**Ca5a Carbonic anhydrase 5A, mitochondrial in Mus musculus**

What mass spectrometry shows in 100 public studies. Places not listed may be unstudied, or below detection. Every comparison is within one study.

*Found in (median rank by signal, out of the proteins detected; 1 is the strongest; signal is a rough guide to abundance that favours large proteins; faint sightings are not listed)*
primary hepatocytes — rank 1000 of 4900 (2 studies, 940 to 1100)
liver — rank 1000 of 4800 (86 studies, middle half 760 to 1400)
hepatocytes — rank 1300 of 5300 (4 studies, 500 to 1900)
kidney — rank 4000 of 6600 (5 studies, 2400 to 5600)

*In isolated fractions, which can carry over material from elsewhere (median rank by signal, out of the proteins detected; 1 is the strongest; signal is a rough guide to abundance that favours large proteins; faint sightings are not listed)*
primary hepatocytes, culture medium — rank 280 of 2900 (1 study)
liver, mitochondria — rank 380 of 1600 (5 studies, 310 to 550)
liver, cytoplasm — rank 770 of 6600 (1 study)

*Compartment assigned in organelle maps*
mitochondrion — liver

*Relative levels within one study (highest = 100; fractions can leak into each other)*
liver 100, brain 35, kidney 22
liver 100, kidney 15, brain 11
liver 100

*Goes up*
4 weeks vs 1 week of age, in kidney of C57BL/6J mice: quantified only in 4 weeks (n=10)
methionine-deprived diet vs control diet, both after ischemia-reperfusion injury, in kidney of male mice: 1.8x (n=3)
NPLC0393 vs no NPLC0393, both with CCl4, in liver of male C57BL/6 mice: 1.5x (n=3)
IMT vs vehicle, both on a high-fat diet, in liver tissue of adult male C57BL/6N mice on a high-fat diet: 1.9x (n=3)
4 weeks vs 1 week of age, in liver of C57BL/6J mice: 5.1x (n=10)
p62 T352A knock-in vs p62 wild type, both with hepatocyte Atg7 knockout, in cytoplasmic fraction of livers from 3-month-old C57BL/6 mice: 2.5x
24 h 2D culture of primary hepatocytes vs whole liver, in primary hepatocytes isolated from liver of adult male C57BL/6NTac mice and 2D-cultured vs liver of adult male C57BL/6NTac mice: 2.4x (n=8)

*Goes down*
sepsis-associated acute kidney injury vs sepsis without kidney injury, both 24 h after LPS, in kidney of adult male C57BL/6 mice: 1.7x (n=6)
ischemia-reperfusion injury vs sham, both on control diet, in kidney of male mice: 2.1x (n=3)
DEN-induced tumor vs saline-treated liver, in mitochondria isolated from liver of adult C3H/HeJ mice: 3x (n=8)
DEN-induced tumor vs nontumor tissue of DEN-treated mice, in mitochondria isolated from liver of adult C3H/HeJ mice: 3.3x (n=9)
SEKI melanoma xenograft cachexia vs tumour-free controls, females, in liver of BALB/c nude mice: 1.3x (n=2)
Fbxl4 knockout vs wild type, in liver of 1-year-old mice: 1.9x (n=3)
CCl4 vs olive oil control, in liver of male C57BL/6 mice: 1.9x (n=3)
hepatocyte Tsc1 knockout with RagA GTP vs wild type, in livers of adult female mice after 24 h fasting: 2.2x (n=4)
advanced NASH (fibrotic) vs normal, in liver of mice: 2x (n=8)
Suox knockout vs wild type, in liver of mice: 4.4x (n=5)
high-fat diet vs regular chow diet, 6 months, in liver of Ldlr-deficient mice: 1.7x (n=6)
hepatocyte-specific Atg7 knockout vs control, in cytoplasmic fraction of livers from 3-month-old C57BL/6 mice: 2.6x
hepatocyte Atg7 knockout with p62 S351A vs control, in cytoplasmic fraction of livers from 3-month-old C57BL/6 mice: 1.9x

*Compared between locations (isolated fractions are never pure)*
kidney vs brain, in Mus musculus: 1.6x lower (n=2)
kidney vs liver, ZT4, in Mus musculus nuclear extract: 6.6x lower (n=3)
kidney vs liver, ZT7, in Mus musculus nuclear extract: 9.9x lower (n=3)
kidney vs liver, ZT10, in Mus musculus nuclear extract: 7.4x lower (n=3)
liver vs brain, in Mus musculus: 2.9x higher (n=2)
liver vs brain, in Mus musculus: 8.6x higher (n=2)
lung vs liver, ZT10, in Mus musculus nuclear extract: quantified only in Liver ZT10 (n=3)